# OAT, Ornithine--oxo-acid aminotransferase, Sus scrofa

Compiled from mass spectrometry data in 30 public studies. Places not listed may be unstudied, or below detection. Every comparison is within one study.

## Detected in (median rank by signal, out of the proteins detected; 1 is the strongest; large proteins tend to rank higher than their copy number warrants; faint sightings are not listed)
jejunum — #24 of 1300 (1 study)
jejunum — #54 of 3500 (1 study)
ileum — #110 of 3300 (1 study)
duodenum — #140 of 3500 (1 study)
endometrium — #180 of 5100 (1 study)
jejunum (Sus scrofa domesticus with Porcine epidemic diarrhea virus) — #91 of 1300 (1 study)
heart — #220 of 2400 (1 study)
anterior pituitary cells — #490 of 6400 (1 study)
left ventricle — #530 of 5000 (1 study)
left atrium — #620 of 5200 (1 study)
granulosa cells — #570 of 3700 (2 studies, 390 to 740)
breast — #460 of 2200 (1 study)
right atrium — #710 of 5200 (1 study)
cerebral cortex — #670 of 4600 (1 study)
pancreatic ductal organoids — #920 of 8300 (1 study)
articular cartilage — #230 of 520 (1 study)
stomach pylorus — #610 of 3000 (1 study)
right ventricle — #800 of 5000 (1 study)
sperm — #530 of 1700 (1 study)
lung — #860 of 4200 (2 studies, 590 to 1100)
kidney — #780 of 3300 (1 study)
IPEC-J2 cells (Sus scrofa with Salmonella enterica) — #630 of 2100 (1 study)
lung lower lobe — #940 of 3200 (1 study)
sperm — #700 of 1800 (1 study)
caudate nucleus — #1200 of 5100 (1 study)
lung upper lobe — #940 of 2900 (1 study)
IPEC-J2 cells — #810 of 2000 (1 study)
heart left ventricle — #1000 of 2400 (2 studies, 900 to 1100)
fermented sausage (Sus scrofa with Lactococcus lactis) — #920 of 1900 (1 study)
skeletal muscle — #1200 of 3000 (1 study)
airway leukocytes — #1100 of 2400 (1 study)
oocytes — #980 of 1700 (1 study)
pancreas — #2000 of 6500 (2 studies, 1500 to 2500)
lung — #1700 of 4600 (1 study)
peripheral blood mononuclear cells — #1400 of 2800 (1 study)
liver — #2200 of 3700 (2 studies, 1100 to 3300)

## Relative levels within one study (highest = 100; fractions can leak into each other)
jejunum 100, distal colon 26, proximal colon 23

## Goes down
jejunum of 7-day-old piglets | PEDV infection vs uninfected control | 3.8-fold (n=7)

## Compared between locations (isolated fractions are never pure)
gastrointestinal mucus of adult pig | jejunum vs proximal colon | 3.8-fold higher (n=3)